sid-5 (Systemic RNA interference defective protein 5), Caenorhabditis elegans [Q19443]

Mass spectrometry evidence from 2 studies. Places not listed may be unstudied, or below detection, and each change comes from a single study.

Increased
  day 5 vs day 1 of adulthood, wild type — whole adult C. elegans worms — 2.4× (n=4)
  day 15 vs day 1 of adulthood, wild type — whole adult C. elegans worms — 3.4× (n=4)

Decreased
  added Sip1 vs no added chaperone — insoluble fraction of lysate from non-synchronized hsp-17 deletion Caenorhabditis elegans heated at 37 °C — 2.3× (n=4)